**SAOUHSC_00531 – Peptidase M20 dimerisation domain-containing protein, Staphylococcus aureus [Q2G0M9]**

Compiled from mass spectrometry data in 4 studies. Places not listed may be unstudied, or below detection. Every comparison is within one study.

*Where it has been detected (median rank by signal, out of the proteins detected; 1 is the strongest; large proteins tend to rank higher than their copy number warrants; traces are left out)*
* cultured cells	no. 970 of 1600 (3 studies, 780 to 1100)

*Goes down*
* monensin-resistant mutant 1 vs susceptible parent strain, in Staphylococcus aureus USA300 JE2 strains grown in Mueller-Hinton broth: 1.4x (n=2)
* monensin-resistant mutant 2 vs susceptible parent strain, in Staphylococcus aureus USA300 JE2 strains grown in Mueller-Hinton broth: 1.6x (n=2)
* monensin-resistant mutant 4 vs susceptible parent strain, in Staphylococcus aureus USA300 JE2 strains grown in Mueller-Hinton broth: 1.5x (n=2)